Title: TG 16:0_32:3

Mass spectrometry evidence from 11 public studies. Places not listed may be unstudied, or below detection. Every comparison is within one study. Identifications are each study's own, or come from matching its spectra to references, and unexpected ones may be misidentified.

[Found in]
blood plasma (Homo sapiens): 4 studies
blood serum (Homo sapiens): 1 study
umbilical cord blood plasma (Homo sapiens): 1 study
MCF-7 cells (Homo sapiens): 1 study
T-47D cells (Homo sapiens): 1 study
A549 cells (Homo sapiens): 1 study
blood plasma (Mus musculus): 1 study
liver (Mus musculus): 1 study
white adipose tissue (Myotis lucifugus): 1 study

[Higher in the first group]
plasma of mice bearing A375 human melanoma xenografts; long-chain triglyceride ketogenic diet vs control diet: 2.4x (n=11)
plasma of mice bearing A375 human melanoma xenografts; LCT-MCT ketogenic diet vs control diet: 1.9x (n=10)
plasma of mice bearing WM3000 human melanoma xenografts; long-chain triglyceride ketogenic diet vs control diet: 5.4x (n=12)
plasma of mice bearing WM3000 human melanoma xenografts; LCT-MCT ketogenic diet vs control diet: 5.5x (n=12)
plasma of mice bearing WM47 human melanoma xenografts; long-chain triglyceride ketogenic diet vs control diet: 4.2x (n=7)
human MCF-7 breast cancer cells; giredestrant (1 nM, 7 days) vs DMSO: 1.6x (n=4)
human MCF-7 breast cancer cells; giredestrant plus palbociclib (7 days) vs DMSO: 2.1x (n=4)

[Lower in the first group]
liver of adult male mice; chronic 10% CCl4 vs olive oil control: 2.6x (n=6)